**SMF1 Manganese transporter SMF1 in Saccharomyces cerevisiae [P38925]**

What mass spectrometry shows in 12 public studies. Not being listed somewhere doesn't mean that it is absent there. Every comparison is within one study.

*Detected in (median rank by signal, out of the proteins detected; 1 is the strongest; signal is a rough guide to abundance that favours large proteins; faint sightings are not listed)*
- cultured cells | no. 2600 of 4000 (4 studies, 2400 to 2900)

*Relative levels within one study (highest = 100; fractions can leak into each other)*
- fractions of cultured cells: ER membranes, Rtn1 immunoisolation 100, carbonate-washed membranes 39, crude membranes 16, whole 13

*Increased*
- tunicamycin (4 h) vs untreated [wild-type Saccharomyces cerevisiae cells grown in SCD medium]: quantified only in WT tunicamycin 4 h (n=4)
- tunicamycin (2 h) vs untreated [wild-type Saccharomyces cerevisiae cells grown in SCD medium]: quantified only in WT tunicamycin 2 h (n=4)
- rpn4 deletion vs wild type, both untreated [wild-type Saccharomyces cerevisiae cells grown in SCD medium]: quantified only in rpn4 untreated (n=4)
- tunicamycin (4 h) vs untreated, in rpn4 deletion cells [wild-type Saccharomyces cerevisiae cells grown in SCD medium]: 2.1x (n=4)
- 8 mM DTT (2 h) vs untreated [whole-cell homogenate of Saccharomyces cerevisiae (strain SSY122) cells grown in SCD medium]: quantified only in DTT (n=3)
- vps1 deletion vs wild type [vacuoles isolated from Saccharomyces cerevisiae cells]: 8.1x (n=3)

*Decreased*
- nitrogen limitation (C/N 30) vs carbon limitation [Saccharomyces cerevisiae chemostat cultures at dilution rate 0.2 per hour]: 1.9x (n=2)
- nitrogen limitation (C/N 50) vs carbon limitation [Saccharomyces cerevisiae chemostat cultures at dilution rate 0.2 per hour]: 2.1x (n=2)
- nitrogen limitation (C/N 115) vs carbon limitation [Saccharomyces cerevisiae chemostat cultures at dilution rate 0.2 per hour]: 2.6x (n=2)
- 2 h glycerol at 37°C vs glucose, wild type [Saccharomyces cerevisiae BY4741 cells]: 3.3x (n=4)
- oleate vs glucose as carbon source [whole cells of Saccharomyces cerevisiae strain BY4741]: quantified only in glucose (n=4)

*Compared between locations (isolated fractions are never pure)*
- Elo3-isolated ER membranes vs whole cell lysate [Saccharomyces cerevisiae cells expressing Elo3 bait grown in SCD complete medium]: 26x higher (n=3)
- Rtn1-isolated ER membranes vs whole cell lysate [Saccharomyces cerevisiae cells expressing Rtn1 bait grown in SCD complete medium]: 23x higher (n=3)

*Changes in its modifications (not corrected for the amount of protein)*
- S516 phosphorylation (P38925): rapamycin for 1 h vs untreated, in npr1 deletion cells [Saccharomyces cerevisiae cells grown in synthetic dextrose complete medium]: 1.5x lower (n=3)
- S516 phosphorylation (P38925): nitrogen starvation vs exponential growth, wild type [Saccharomyces cerevisiae wild-type cells grown in synthetic dextrose complete medium]: 2.3x lower (n=6)
- S524 phosphorylation (P38925): rapamycin for 1 h vs untreated, in npr1 deletion cells [Saccharomyces cerevisiae cells grown in synthetic dextrose complete medium]: 1.6x lower (n=3)
- T50 and/or S53 phosphorylation (P38925): nitrogen starvation vs exponential growth, wild type [Saccharomyces cerevisiae wild-type cells grown in synthetic dextrose complete medium]: 1.7x lower (n=6)